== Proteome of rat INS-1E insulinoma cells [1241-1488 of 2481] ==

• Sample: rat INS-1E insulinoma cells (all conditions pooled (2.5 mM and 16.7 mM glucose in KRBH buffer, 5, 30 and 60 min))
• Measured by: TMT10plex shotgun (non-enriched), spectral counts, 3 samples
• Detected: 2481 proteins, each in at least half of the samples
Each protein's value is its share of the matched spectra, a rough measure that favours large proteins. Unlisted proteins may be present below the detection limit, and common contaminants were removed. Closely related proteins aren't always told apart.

Arf4 (ADP-ribosylation factor 4) [P61751]: 0.02%; Fkbp3 (peptidylprolyl isomerase) [A0A8I6AGJ8]: 0.02%; Hspa14 (Heat shock 70 kDa protein 14) [Q6AYB4]: 0.02%; Ppp6c (Serine/threonine-protein phosphatase 6 catalytic subunit) [Q64620]: 0.02%; Nudt11 (Diphosphoinositol polyphosphate phosphohydrolase 3-alpha) [D3ZYH3]: 0.02%; Denr (Density-regulated protein) [B0BNB2]: 0.02%; Nln (Neurolysin, mitochondrial) [P42676]: 0.02%; Ik (Protein Red) [Q66HG8]: 0.02%; Tbl1x (TBL1X/Y related 1) [A0A0G2JY80]: 0.02%; Bcas2 (Pre-mRNA-splicing factor SPF27) [F7F5E6]: 0.02%; Psph (Phosphoserine phosphatase) [Q5M819]: 0.02%; Pofut1 (GDP-fucose protein O-fucosyltransferase 1) [Q6EV70]: 0.02%; rCG_55996 (RCG55996) [A6IAZ6]: 0.02%; Rpl27a (Large ribosomal subunit protein uL15) [P18445]: 0.02%; Arsb (Arylsulfatase B) [P50430]: 0.02%; Pcyox1 (Prenylcysteine oxidase 1) [Q99ML5]: 0.02%; LOC100911093 (CCA tRNA nucleotidyltransferase 1, mitochondrial) [A0A8I5ZQ33]: 0.02%; Sec61b (Protein transport protein Sec61 subunit beta) [F7F271]: 0.02%; Gsr (Glutathione reductase) [P70619]: 0.02%; Septin5 (Septin-5) [Q9JJM9]: 0.02%; Ppp6r3 (Protein phosphatase 6, regulatory subunit 3) [A0ABK0LZ23]: 0.02%; Dtd1 (D-aminoacyl-tRNA deacylase) [B0K014]: 0.02%; Unc45a (Protein unc-45 homolog A) [Q32PZ3]: 0.02%.
Gprin1 (G protein-regulated inducer of neurite outgrowth 1) [A0A8I6AJM0]: 0.019%; Mta1 (Metastasis-associated protein MTA1) [Q62599]: 0.019%; Ptrh2 (Peptidyl-tRNA hydrolase 2, mitochondrial) [F6S1A7]: 0.019%; Dusp3 (Dual specificity protein phosphatase) [A0ABK0LDS2]: 0.019%; Aimp2 (Aminoacyl tRNA synthase complex-interacting multifunctional protein 2) [Q32PX2]: 0.019%; Ube3c (Ubiquitin-protein ligase E3C) [D3ZHB7]: 0.019%; Tbc1d15 (TBC1 domain family, member 15) [F7EZ89]: 0.019%; Ndufs7 (NADH dehydrogenase [ubiquinone] iron-sulfur protein 7, mitochondrial) [F7ELE5]: 0.019%; Ilf2 (Interleukin enhancer-binding factor 2) [Q7TP98]: 0.019%; Ndufb6 (NADH dehydrogenase [ubiquinone] 1 beta subcomplex subunit 6) [A6IIR1]: 0.019%; Arpc1b (Actin-related protein 2/3 complex subunit 1B) [O88656]: 0.019%; Mt-nd4 (NADH-ubiquinone oxidoreductase chain 4) [P05508]: 0.019%; Ssr4 (Translocon-associated protein subunit delta) [Q07984]: 0.019%; Atl3 (Atlastin-3) [Q0ZHH6]: 0.019%; Tor1b (Torsin) [A6JU10]: 0.019%; Ssr1 (Translocon-associated protein subunit alpha) [Q7TPJ0]: 0.019%; Impa1 (Inositol monophosphatase 1) [P97697]: 0.019%; Sart1 (U4/U6.U5 tri-snRNP-associated protein 1) [Q5XIW8]: 0.019%; Cd81 (CD81 antigen) [Q62745]: 0.019%; Atox1 (Copper transport protein ATOX1) [Q9WUC4]: 0.019%; Spcs2 (Signal peptidase complex subunit 2) [D3ZD11]: 0.019%; Ahsa2 (Activator of HSP90 ATPase homolog 2) [A0A8I6ACS3]: 0.019%; Ppp3ca (Protein phosphatase 3 catalytic subunit alpha) [P63329]: 0.019%.
Psmb9 (Proteasome subunit beta type-9) [P28077]: 0.019%; Erlec1 (Endoplasmic reticulum lectin) [A6JQD3]: 0.019%; Hmgb2 (High mobility group protein B2) [P52925]: 0.019%; Washc1 (WASH complex subunit 1) [B2RYF7]: 0.019%; H2az1 (Histone H2A.Z) [P0C0S7]: 0.019%; Blvra (Biliverdin reductase A) [P46844]: 0.019%; Fxr1 (RNA-binding protein FXR1) [Q5XI81]: 0.019%; Agfg1 (Arf-GAP domain and FG repeat-containing protein 1) [Q4KLH5]: 0.019%; Grk2 (Beta-adrenergic receptor kinase 1) [P26817]: 0.019%; Cox7a2 (Cytochrome c oxidase subunit 7A2, mitochondrial) [P35171]: 0.019%; Ptpn6 (Tyrosine-protein phosphatase non-receptor type 6) [P81718]: 0.019%; Shtn1 (Shootin-1) [A0MZ67]: 0.019%; Eif6 (Eukaryotic translation initiation factor 6) [Q3KRD8]: 0.018%; Acat2 (Acetyl-CoA acetyltransferase, cytosolic) [Q5XI22]: 0.018%; Metap1 (Methionine aminopeptidase) [D3ZE72]: 0.018%; Rpl15 (Large ribosomal subunit protein eL15) [P61314]: 0.018%; Pgap1 (GPI inositol-deacylase) [Q765A7]: 0.018%; Dennd4c (DENN domain containing 4C) [A0ABK0L1E9]: 0.018%; Ubxn1 (UBX domain-containing protein 1) [Q499N6]: 0.018%; Ap2s1 (AP-2 complex subunit sigma) [P62744]: 0.018%; Ndufa7 (NADH dehydrogenase [ubiquinone] 1 alpha subcomplex subunit 7) [F7FE81]: 0.018%; Lpcat3 (Lysophospholipid acyltransferase 5) [Q5FVN0]: 0.018%; Dock7 (Dedicator of cytokinesis 7) [A0A8I6ACL2]: 0.018%.
Tmlhe (Trimethyllysine dioxygenase, mitochondrial) [Q91ZW6]: 0.018%; Bdh1 (D-beta-hydroxybutyrate dehydrogenase, mitochondrial) [P29147]: 0.018%; Arhgef1 (Rho guanine nucleotide exchange factor 1) [Q9Z1I6]: 0.018%; Gpd1l (Glycerol-3-phosphate dehydrogenase) [D3ZAP9]: 0.018%; Lsm6 (U6 snRNA-associated Sm-like protein LSm6) [A6IBZ0]: 0.018%; Lsm8 (U6 snRNA-associated Sm-like protein LSm8) [A6IE42]: 0.018%; Sephs1 (Selenide, water dikinase 1) [A6JLZ9]: 0.018%; Pcnp (PEST proteolytic signal-containing nuclear protein) [Q7TP40]: 0.018%; Rock2 (Rho-associated protein kinase 2) [Q62868]: 0.018%; Ppif (Peptidyl-prolyl cis-trans isomerase F, mitochondrial) [P29117]: 0.018%; Nipsnap2 (Glioblastoma amplified sequence) [Q5RK08]: 0.018%; Lxn (Latexin) [Q64361]: 0.018%; Sord (Sorbitol dehydrogenase) [P27867]: 0.018%; H3-3b (Histone H3.3) [P84245]: 0.018%; Abi1 (Abl interactor 1) [Q9QZM5]: 0.018%; Clip1 (CAP-Gly domain-containing linker protein 1) [Q9JK25]: 0.018%; Sdsl (Serine dehydratase-like) [A0A6N3IN21]: 0.018%; Rpl22l1 (Ribosomal protein L22 like 1) [A6IHJ4]: 0.018%; Stt3b (dolichyl-diphosphooligosaccharide--protein glycotransferase) [A0ABK0L9F4]: 0.018%; Plgrkt (Plasminogen receptor (KT)) [D4ACN8]: 0.018%; Septin2 (Septin-2) [Q91Y81]: 0.018%; Ptms (Parathymosin) [P04550]: 0.018%; Anxa6 (Annexin A6) [P48037]: 0.018%.
Map2k1 (Dual specificity mitogen-activated protein kinase kinase 1) [Q01986]: 0.018%; Golga2 (Golgin subfamily A member 2) [Q62839]: 0.018%; Apool (MICOS complex subunit) [A6IV95]: 0.018%; Rnmt (mRNA cap guanine-N(7) methyltransferase) [Q5U2U7]: 0.018%; Rbm10 (RNA-binding protein 10) [P70501]: 0.018%; Ncam1 (Neural cell adhesion molecule 1) [P13596]: 0.018%; Mrps9 (Small ribosomal subunit protein uS9m) [A6INQ7]: 0.018%; Vps26b (Similar to Vacuolar protein sorting 26 homolog (VPS26 protein homolog), isoform CRA_a) [M0R4K2]: 0.018%; Mt-nd5 (NADH-ubiquinone oxidoreductase chain 5) [P11661]: 0.017%; Mrpl47 (Large ribosomal subunit protein uL29m) [F7EW23]: 0.017%; Naxe (NAD(P)H-hydrate epimerase) [B0BNM1]: 0.017%; Ndrg3 (Protein NDRG3) [Q6AYR2]: 0.017%; Tollip (Toll-interacting protein) [A2RUW1]: 0.017%; Cops6 (COP9 signalosome complex subunit 6) [A0ABK0LM17]: 0.017%; Cops4 (COP9 signalosome complex subunit 4) [Q68FS2]: 0.017%; Sumo2 (Small ubiquitin-related modifier 2) [P61959]: 0.017%; Bola1 (BolA-like protein 1) [A0A8I6AAH7]: 0.017%; Edf1 (Endothelial differentiation-related factor 1) [P69736]: 0.017%; Acp1 (Low molecular weight phosphotyrosine protein phosphatase) [P41498]: 0.017%; Dlst (Dihydrolipoyllysine-residue succinyltransferase component of 2-oxoglutarate dehydrogenase complex, mitochondrial) [Q01205]: 0.017%; Pgd (6-phosphogluconate dehydrogenase, decarboxylating) [P85968]: 0.017%; Vta1 (Vacuolar protein sorting-associated protein VTA1 homolog) [A6JP73]: 0.017%; Cnot3 (CCR4-NOT transcription complex, subunit 3) [D3ZUV9]: 0.017%.
Trim25 (E3 ubiquitin/ISG15 ligase TRIM25) [Q6P7B3]: 0.017%; Cdc16 (CDC16 cell division cycle 16 homolog (S. cerevisiae)) [Q4V884]: 0.017%; Hmox2 (Heme oxygenase 2) [P23711]: 0.017%; Cops8 (COP9 signalosome complex subunit 8) [Q6P4Z9]: 0.017%; Hagh (Hydroxyacylglutathione hydrolase, mitochondrial) [O35952]: 0.017%; Cope (Coatomer subunit epsilon) [A6KA59]: 0.017%; Dpm1 (Dolichol-phosphate mannosyltransferase subunit 1) [A0A8I6A008]: 0.017%; Hnrnpa3 (Heterogeneous nuclear ribonucleoprotein A3) [Q6URK4]: 0.017%; Plekha1 (Pleckstrin homology domain containing A1) [A0A8I5ZUX8]: 0.017%; Syn1 (Synapsin-1) [P09951]: 0.017%; Mlxipl (Carbohydrate-responsive element-binding protein) [Q8VIP2]: 0.017%; Ctbp1 (C-terminal-binding protein 1) [Q9Z2F5]: 0.016%; Sf1 (Splicing factor 1) [F1LM37]: 0.016%; Hspa12a (Heat shock 70 kDa protein 12A) [A0A8I6A691]: 0.016%; rCG_24095 (FAS-associated factor 2) [A6KAX8]: 0.016%; Cuta (Protein CutA) [Q6MGD0]: 0.016%; Pcoln3_predicted (Procollagen (Type III) N-endopeptidase (Predicted), isoform CRA_b) [A6IZW3]: 0.016%; Adnp (Activity-dependent neuroprotector homeobox protein) [Q9JKL8]: 0.016%; Pacsin2 (Protein kinase C and casein kinase substrate in neurons 2 protein) [Q9QY17]: 0.016%; Cyb5r3 (NADH-cytochrome b5 reductase 3) [P20070]: 0.016%; rCG_44996 (Ran-binding protein 3) [A6KQV6]: 0.016%; Rbpms (RNA-binding protein with multiple splicing) [A0A8I6G705]: 0.016%; Psmf1 (Proteasome inhibitor PI31 subunit) [Q5XIU5]: 0.016%.
Stx1a (Syntaxin-1A) [P32851]: 0.016%; Ube2o ((E3-independent) E2 ubiquitin-conjugating enzyme) [A0A8I6A0W6]: 0.016%; Pola1 (DNA polymerase alpha catalytic subunit) [O89042]: 0.016%; Rps26 (Small ribosomal subunit protein eS26) [P62856]: 0.016%; Uchl3 (Ubiquitin carboxyl-terminal hydrolase isozyme L3) [Q91Y78]: 0.016%; Gdap1 (Ganglioside-induced differentiation-associated protein 1) [D4A5X7]: 0.016%; Polb (DNA polymerase beta) [P06766]: 0.016%; Xrn2 (5'-3' exoribonuclease) [A6K799]: 0.016%; Reep6 (Receptor expression-enhancing protein 6) [Q5XI60]: 0.016%; Nudcd2 (NudC domain-containing protein 2) [Q5M823]: 0.016%; Man2b1 (Alpha-mannosidase) [F7FG85]: 0.016%; Pld3 (5'-3' exonuclease PLD3) [Q5FVH2]: 0.016%; Esyt1 (Extended synaptotagmin-1) [Q9Z1X1]: 0.016%; Eny2 (Transcription and mRNA export factor ENY2) [A6HRB2]: 0.016%; Pde12 (2',5'-phosphodiesterase 12) [Q6AXQ5]: 0.016%; Ublcp1 (Ubiquitin-like domain-containing CTD phosphatase 1) [Q5FWT7]: 0.016%; Tjp2 (Tight junction protein 2) [A0ABK0LFN1]: 0.016%; Myh14 (Myosin heavy chain 14) [A0A8I6A9A3]: 0.016%; Cpne3 (Copine 3) [D3ZLA3]: 0.016%; Ctsb (Cathepsin B) [P00787]: 0.016%; Pycr2 (Pyrroline-5-carboxylate reductase 2) [Q6AY23]: 0.016%; Smap1 (Small ArfGAP 1) [A0ABK0L9X6]: 0.016%; Sec16a (Protein transport protein sec16) [A0A8I5ZTA3]: 0.016%.
Spr (Sepiapterin reductase) [P18297]: 0.016%; Chordc1 (Cysteine and histidine-rich domain-containing protein 1) [D4A4T9]: 0.016%; Cacna2d1 (Voltage-dependent calcium channel subunit alpha-2/delta-1) [P54290]: 0.016%; Nop2 (Nucleolar protein 1) [D4ACW1]: 0.016%; Abat (4-aminobutyrate aminotransferase, mitochondrial) [P50554]: 0.016%; Tacc3 (Transforming, acidic coiled-coil containing protein 3) [A0A8I5Y652]: 0.016%; Cmas (N-acylneuraminate cytidylyltransferase) [P69060]: 0.016%; Ins2 (Insulin-2) [P01323]: 0.016%; Map1lc3b (Microtubule-associated protein 1 light chain 3 beta) [Q62625]: 0.016%; Creld1 (Protein disulfide isomerase Creld1) [Q4V7F2]: 0.016%; Shoc2 (Leucine-rich repeat protein SHOC-2) [Q6AYI5]: 0.016%; rCG_49429 (RCG49429) [A6J305]: 0.016%; Ppat (Amidophosphoribosyltransferase) [P35433]: 0.016%; Cmss1 (Protein CMSS1) [Q5FVR6]: 0.016%; Add1 (Alpha-adducin) [Q63028]: 0.016%; Naxd (ATP-dependent (S)-NAD(P)H-hydrate dehydratase) [D4AAT7]: 0.016%; Pdx1 (Pancreas/duodenum homeobox protein 1) [P52947]: 0.016%; Dnmt3a (DNA (cytosine-5)-methyltransferase 3A) [Q1LZ53]: 0.016%; Oga (Protein O-GlcNAcase) [Q8VIJ5]: 0.016%; Pepd (Xaa-Pro dipeptidase) [Q5I0D7]: 0.016%; Brox (BRO1 domain-containing protein BROX) [Q4V8K5]: 0.016%; Isoc1 (Isochorismatase domain-containing protein 1) [Q6I7R3]: 0.016%; Cops2 (COP9 signalosome complex subunit 2) [P61203]: 0.016%.
Nup88 (Nuclear pore complex protein Nup88) [O08658]: 0.016%; Ttc1 (Tetratricopeptide repeat domain 1) [A0ABK0LFF9]: 0.016%; Ap1b1 (AP-1 complex subunit beta-1) [P52303]: 0.016%; Ube2v2 (Ubiquitin-conjugating enzyme E2 variant 2) [Q7M767]: 0.016%; Gna11 (Guanine nucleotide-binding protein subunit alpha-11) [Q9JID2]: 0.016%; Arfgef1 (Brefeldin A-inhibited guanine nucleotide-exchange protein 1) [D4A631]: 0.016%; Pgrmc2 (Membrane-associated progesterone receptor component 2) [Q5XIU9]: 0.016%; Mob1a (MOB kinase activator 1A) [Q3T1J9]: 0.016%; Rheb (GTP-binding protein Rheb) [Q62639]: 0.016%; Ank3 (Ankyrin-3) [O70511]: 0.016%; Scyl1 (N-terminal kinase-like protein) [Q5M9F8]: 0.016%; Fkbp15 (peptidylprolyl isomerase) [A0A8I6A7U0]: 0.016%; Supt6h (SPT6 homolog, histone chaperone and transcription elongation factor) [F1LR36]: 0.015%; Tubb4a (Tubulin beta chain) [A6KQR9]: 0.015%; Sec11a (Signal peptidase complex catalytic subunit SEC11A) [P42667]: 0.015%; Rcn2 (Reticulocalbin-2) [Q62703]: 0.015%; Calm1 (Calmodulin-1) [P0DP29]: 0.015%; Fip1l1 (Pre-mRNA 3'-end-processing factor FIP1) [Q5U317]: 0.015%; Scarb2 (Lysosome membrane protein 2) [P27615]: 0.015%; Lmnb2 (Lamin B2) [D3ZLC1]: 0.015%; Vps26c (Vacuolar protein sorting-associated protein 26C) [A0A8I6A9V7]: 0.015%; Cd151 (CD151 antigen) [Q9QZA6]: 0.015%; Atad1 (Outer mitochondrial transmembrane helix translocase) [Q505J9]: 0.015%.
Picalm (Phosphatidylinositol-binding clathrin assembly protein) [O55012]: 0.015%; Sec24a (SEC24 homolog A, COPII coat complex component) [D3ZZA8]: 0.015%; Ap1m1 (AP-1 complex subunit mu-1) [Q32Q06]: 0.015%; Arl1 (ADP-ribosylation factor-like protein 1) [P61212]: 0.015%; Msi2 (Musashi RNA-binding protein 2) [A0A8I6GG20]: 0.015%; Ppp1r1a (Protein phosphatase 1 regulatory subunit 1A) [P19103]: 0.015%; Crabp1 (Cellular retinoic acid-binding protein 1) [P62966]: 0.015%; Ivns1abp (Influenza virus NS1A binding protein (Predicted), isoform CRA_b) [A6ICS0]: 0.015%; Ap1s2 (AP complex subunit sigma) [A0A8I5ZVG9]: 0.015%; Iscu (Iron-sulfur cluster assembly enzyme ISCU) [F6T7V8]: 0.015%; Cpt1a (Carnitine O-palmitoyltransferase 1, liver isoform) [P32198]: 0.015%; Rps21 (Small ribosomal subunit protein eS21) [P05765]: 0.015%; Son (Protein SON) [F1MAQ7]: 0.015%; Luc7l3 (Luc7-like protein) [D3ZFB2]: 0.015%; C1qbp (Complement component 1 Q subcomponent-binding protein, mitochondrial) [O35796]: 0.015%; Timm23 (Mitochondrial import inner membrane translocase subunit Tim23) [O35093]: 0.015%; Eif4e (Eukaryotic translation initiation factor 4E) [P63074]: 0.015%; Cyth1 (Cytohesin-1) [P97694]: 0.015%; Ndufa12 (NADH dehydrogenase [ubiquinone] 1 alpha subcomplex subunit 12) [F1LXA0]: 0.015%; Uqcrq (Cytochrome b-c1 complex subunit 8) [Q7TQ16]: 0.015%; Pfn2 (Profilin-2) [Q9EPC6]: 0.015%; Txndc12 (Thioredoxin domain-containing protein 12) [Q498E0]: 0.015%; Uck1 (Uridine-cytidine kinase) [F7EXY3]: 0.015%.
Tmed7 (Transmembrane emp24 domain-containing protein 7) [D3ZTX0]: 0.015%; ENSRNOG00000063412 (Small nuclear ribonucleoprotein E) [A0A8I6AHB2]: 0.015%; Atp6v1g1 (V-type proton ATPase subunit G) [B2GUV5]: 0.015%; Gatad2b (GATA zinc finger domain containing 2B) [A0A0G2JZR6]: 0.015%; Ssr3 (Translocon-associated protein subunit gamma) [Q08013]: 0.015%; Rae1 (mRNA export factor) [Q3SWS8]: 0.015%; Larp4b (La ribonucleoprotein 4B) [A0A8I6AUI4]: 0.015%; Srsf2 (Serine/arginine-rich splicing factor 2) [Q6PDU1]: 0.015%; Elac2 (Zinc phosphodiesterase ELAC protein 2) [Q8CGS5]: 0.015%; Sarm1 (NAD(+) hydrolase SARM1) [D3ZUM2]: 0.015%; Ddx27 (Probable ATP-dependent RNA helicase DDX27) [B1H269]: 0.015%; Dhx16 (Pre-mRNA-splicing factor ATP-dependent RNA helicase DHX16) [A0A9K3Y7B8]: 0.015%; Lsm14a (LSM14A mRNA processing body assembly factor) [A0A0G2JUK2]: 0.015%; Mrps27 (Small ribosomal subunit protein mS27) [D4A3E8]: 0.015%; Sap18 (18 kDa Sin3-associated polypeptide) [A0ABK0LBN4]: 0.015%; Zbed5 (RCG21454) [A6J0P3]: 0.015%; Cbx3 (Chromobox 3) [Q5RJK5]: 0.015%; Chtop (Chromatin target of PRMT1 protein) [Q498T2]: 0.015%.